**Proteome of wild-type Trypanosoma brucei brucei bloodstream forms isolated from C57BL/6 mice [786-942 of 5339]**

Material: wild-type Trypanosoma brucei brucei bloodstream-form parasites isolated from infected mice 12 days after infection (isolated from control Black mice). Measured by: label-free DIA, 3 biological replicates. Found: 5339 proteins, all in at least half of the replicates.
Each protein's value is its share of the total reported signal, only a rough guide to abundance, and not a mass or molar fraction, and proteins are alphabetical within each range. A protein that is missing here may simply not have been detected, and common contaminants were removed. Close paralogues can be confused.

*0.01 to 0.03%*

| gene name | description | matched species |
| --- | --- | --- |
| C1ra | Complement C1r-A subcomponent | Mus musculus |
| Cfi | Complement factor I | Mus musculus |
| HslU1 | ATP-dependent protease ATPase subunit HslU1 | Trypanosoma brucei |
| Ighv1-59 | Immunoglobulin heavy variable V1-59 |  |
| Ighv4-1 | Immunoglobulin heavy variable 4-1 | Mus musculus |
| Ighv6-3 | Immunoglobulin heavy variable 6-3 | Mus musculus |
| Igkv1-135 | Immunoglobulin kappa variable 1-135 | Mus musculus |
| Igkv17-127 | Immunoglobulin kappa variable 17-127 | Mus musculus |
| Igkv2-137 | Immunoglobulin kappa chain variable 2-137 | Mus musculus |
| P04945 | Ig kappa chain V-VI region NQ2-6.1 | Mus musculus |
| Pon1 | Serum paraoxonase/arylesterase 1 | Mus musculus |
| Tb05.5K5.30 | BAC from homologous region on chr5, serine/threonine protein phosphatase, putative |  |
| Tb10.v4.0248 | EF-hand domain pair, putative | Trypanosoma brucei |
| Tb11.02.5080b | Endoplasmic Reticulum-Golgi Intermediate Compartment (ERGIC)/Endoplasmic reticulum vesicle transporter, putative |  |
| Tb11.v5.0162 | proteasome beta 6 subunit |  |
| Tb11.v5.0356 | cytidine triphosphate synthase, putative | Trypanosoma brucei |
| Tb11.v5.0464 | vesicular-fusion protein nsf, putative | Trypanosoma brucei |
| Tb11.v5.0527 | WD domain, G-beta repeat, putative |  |
| Tb11.v5.0612 | MYND finger, putative |  |
| Tb11.v5.0639 | hypothetical protein, conserved |  |
| Tb927.10.10010 | mRNA turnover protein 4 homolog, putative |  |
| Tb927.10.10740 | hypothetical protein, conserved |  |
| Tb927.10.11760 | pumilio/PUF RNA binding protein 6 |  |
| Tb927.10.12090 | RNA-binding protein, putative |  |
| Tb927.10.12700 | pyruvate dehydrogenase E1 alpha subunit, putative |  |
| Tb927.10.13360 | Elongation factor Tu, mitochondrial |  |
| Tb927.10.13517 | 40S ribosomal protein S27-like, putative |  |
| Tb927.10.14040 | vacuolar ATP synthase subunit c, putative |  |
| Tb927.10.1430 | hypothetical protein, conserved |  |
| Tb927.10.14530 | 19S proteasome non-atpase subunit 8 |  |
| Tb927.10.180 | ATP synthase F1 subunit gamma protein, putative |  |
| Tb927.10.2380 | Tetratricopeptide repeat, putative |  |
| Tb927.10.2980 | proteasome regulatory non-ATPase subunit 11 |  |
| Tb927.10.3760 | vacuolar ATP synthase subunit d, putative |  |
| Tb927.10.450 | Component of motile flagella 62 |  |
| Tb927.10.5350 | dynein heavy chain, putative |  |
| Tb927.10.5380 | intraflagellar transport protein 122 |  |
| Tb927.10.5860 | hypothetical protein, conserved |  |
| Tb927.10.7570 | dihydrolipoamide acetyltransferase E2 subunit, putative |  |
| Tb927.10.840 | Flagellum attachment zone protein 6 |  |
| Tb927.10.8630 | Sucrase/ferredoxin-like, putative |  |
| Tb927.10.8980 | hypothetical protein, conserved |  |
| Tb927.10.9190 | isoleucyl-tRNA synthetase, putative |  |
| Tb927.10.9800 | 60S ribosomal protein L22 |  |
| Tb927.11.1070 | glycosomal transporter (GAT3), putative |  |
| Tb927.11.10820 | Casein kinase II subunit beta, putative |  |
| Tb927.11.11290 | heat shock protein 70, putative |  |
| Tb927.11.11460 | Mitochondrial import receptor subunit ATOM69 |  |
| Tb927.11.11770 | Eukaryotic translation initiation factor 4E-3 |  |
| Tb927.11.13780 | profilin |  |
| Tb927.11.14100 | Double RNA-binding domain containing protein 4 |  |
| Tb927.11.14140 | ethanolamine-phosphate cytidylyltransferase |  |
| Tb927.11.15140 | Cytoskeleton-associated protein 62 kDa |  |
| Tb927.11.15230 | cytosolic coat protein, putative |  |
| Tb927.11.15680 | hypothetical protein, conserved |  |
| Tb927.11.16030 | proteasome regulatory non-ATP-ase subunit 7 |  |
| Tb927.11.16740 | chaperone protein DnaJ, putative |  |
| Tb927.11.16810 | dynein light intermediate chain D1bLIC, putative |  |
| Tb927.11.2300 | eukaryotic peptide chain release factor subunit 1, putative |  |
| Tb927.11.2430 | Cytoplasmic dynein 2 heavy chain (DYNC2H2), putative |  |
| Tb927.11.2570 | hypothetical protein, conserved |  |
| Tb927.11.3500 | Dpy-30 motif containing protein, putative |  |
| Tb927.11.4920 | microtubule inner protein MC5 |  |
| Tb927.11.5180 | hypothetical protein, conserved |  |
| Tb927.11.5230 | hypothetical protein, conserved |  |
| Tb927.11.6230 | protein transport protein SEC61 subunit alpha, putative |  |
| Tb927.11.6440 | Essential Nuclear Factor, 49 kDa |  |
| Tb927.11.6460 | EF-hand domain pair, putative |  |
| Tb927.11.6610 | hypothetical protein, conserved |  |
| Tb927.11.7675 | ribosomal protein S10p/S20 |  |
| Tb927.11.7900 | mitochondrial RNA binding protein 16 |  |
| Tb927.11.8160 | dynein heavy chain, putative |  |
| Tb927.11.8380 | NADPH--cytochrome P450 reductase, putative |  |
| Tb927.11.8950 | leucine rich repeat |  |
| Tb927.2.2120 | Serine/threonine-protein kinase NEK22, putative |  |
| Tb927.2.2970 | mitochondrial carrier protein |  |
| Tb927.2.3880 | heterogeneous nuclear ribonucleoproteins F/H homologue |  |
| Tb927.2.4930 | esterase, putative |  |
| Tb927.2.5850 | small nuclear ribonucleoprotein SmD2 |  |
| Tb927.3.2490 | Kinesin-like protein PH1 |  |
| Tb927.3.3330 | heat shock protein 20, putative |  |
| Tb927.3.3610 | peroxisomal targeting signal 2 receptor, putative |  |
| Tb927.3.4840 | ubiquitin carboxyl-terminal hydrolase, putative |  |
| Tb927.3.4880 | nucleosome assembly protein (NAP), putative |  |
| Tb927.3.5020 | Flagellar Member 6 |  |
| Tb927.3.5660 | UDP-GlcNAc:alpha3-D-mannoside beta-1,2-N-acetylglucosaminyltransferase I |  |
| Tb927.4.1330 | DNA topoisomerase IB, large subunit |  |
| Tb927.4.1610 | Tripartite attachment complex 40 |  |
| Tb927.4.1720 | Nucleoside diphosphate kinase 3 |  |
| Tb927.4.410 |  |  |
| Tb927.4.4830 | amino acid transporter, putative |  |
| Tb927.4.4910 | 3,2-trans-enoyl-CoA isomerase, mitochondrial precursor, putative |  |
| Tb927.4.5310 | Repressor of differentiation kinase 2 |  |
| Tb927.4.590 | ER membrane protein complex subunit 1 |  |
| Tb927.4.660 | dynein axonemal intermediate chain 7-like, putative |  |
| Tb927.5.1260 | Sulfate transporter N-terminal domain with GLY motif/Sulfate transporter family, putative |  |
| Tb927.5.1390 | 64 kDa invariant surface glycoprotein |  |
| Tb927.5.2090 | kinesin, putative |  |
| Tb927.5.2320 | Mak10 subunit, NatC N(alpha)-terminal acetyltransferase, putative |  |
| Tb927.5.2950 | Component of motile flagella 3 |  |
| Tb927.5.3830 | Dihydroorotate dehydrogenase (fumarate) | Trypanosoma brucei |
| Tb927.5.890 | oligosaccharyl transferase subunit, putative |  |
| Tb927.5.950 | monothiol glutaredoxin, putative |  |
| Tb927.6.1090 | proteasome regulatory ATPase subunit 3 |  |
| Tb927.6.2420 | p22 protein precursor |  |
| Tb927.6.2720 | calcium-binding protein, putative |  |
| Tb927.6.3100 | Intraflagellar transport complex B protein 46 C terminal, putative |  |
| Tb927.6.3140 | Ubiquitin-like protein 11 |  |
| Tb927.6.3290 | intraflagellar transport protein 20 |  |
| Tb927.6.3940 | Autophagy-related protein 27, putative |  |
| Tb927.6.4440 | RNA-binding protein 42 (RNA-binding motif protein 42) |  |
| Tb927.6.640 | ApaH-like phosphatase ALPH1 |  |
| Tb927.6.850 | ccr4-not transcription complex subunit 2 |  |
| Tb927.7.1310 | cilia- and flagella-associated protein 61, putative |  |
| Tb927.7.1330 | hypothetical protein, conserved |  |
| Tb927.7.2070 | heat shock protein DNAJ, putative |  |
| Tb927.7.2500 | proteasome regulatory ATPase subunit 1 |  |
| Tb927.7.3330 | Flagellar attachment zone protein 10 |  |
| Tb927.7.3740 | SUMO-interacting motif-containing protein |  |
| Tb927.7.5340 | cAMP response protein 3 |  |
| Tb927.7.6440 | vesicle transport v-SNARE protein, putative |  |
| Tb927.7.940 | glucosidase II beta subunit, putative, protein kinase C substrate protein, heavy chain, putative |  |
| Tb927.8.1540 | hypothetical protein, conserved |  |
| Tb927.8.1570 | Uncharacterised protein family (UPF0172), putative |  |
| Tb927.8.1790 | hypothetical protein, conserved |  |
| Tb927.8.2200 | terbinafine resistance locus protein (yip1), putative |  |
| Tb927.8.2290 | hypothetical protein, conserved |  |
| Tb927.8.2460 | hypothetical protein, conserved |  |
| Tb927.8.2520 | acetyl-CoA synthetase, putative |  |
| Tb927.8.2780 | RNA-binding protein RBP10, putative |  |
| Tb927.8.2930 | ER degradation-enhancing alpha-mannosidase-like protein 3, putative |  |
| Tb927.8.3550 | mitogen-activated protein kinase 3, putative |  |
| Tb927.8.4230 | hypothetical protein, conserved |  |
| Tb927.8.4400 | Outer dynein arm docking complex protein 1, putative |  |
| Tb927.8.5380 | ubiquitin fold modifier protein, putative |  |
| Tb927.8.6030 | 60S ribosomal protein L12, putative |  |
| Tb927.8.6440 | RNA-binding protein, putative |  |
| Tb927.8.6450 | inhibitor of cysteine peptidase |  |
| Tb927.8.650 | cation-transporting ATPase, putative |  |
| Tb927.8.6720 | hypothetical protein, conserved |  |
| Tb927.8.7720 | hypothetical protein, conserved |  |
| Tb927.8.900 | splicing factor TSR1 |  |
| Tb927.8.980 | phosphoacetylglucosamine mutase |  |
| Tb927.9.10690 | Protein of unknown function (DUF2009), putative |  |
| Tb927.9.12200 | 60S ribosomal subunit protein L31, putative |  |
| Tb927.9.12480 | dynein light chain type 1, putative |  |
| Tb927.9.13440 | Flagellar Member 5 |  |
| Tb927.9.15090 | cytosolic coat protein, putative |  |
| Tb927.9.1880 | WD domain, G-beta repeat, putative |  |
| Tb927.9.3280 | exopolyphosphatase |  |
| Tb927.9.3440 | cyclophilin type peptidyl-prolyl cis-trans isomerase, putative |  |
| Tb927.9.3770 | hypothetical protein, conserved |  |
| Tb927.9.6560 | pseudokinase NRP1 |  |
| Tb927.9.7000 | methyltransferase domain containing protein, putative |  |
| Tb927.9.9060 | Lsm12 protein, putative |  |
| Tb927.9.9630 | TPR repeat/Tetratricopeptide repeat, putative |  |
| Tb927.9.9670 | proteasome alpha 1 subunit, putative, 20S proteasome subunit alpha-6, (putative) |  |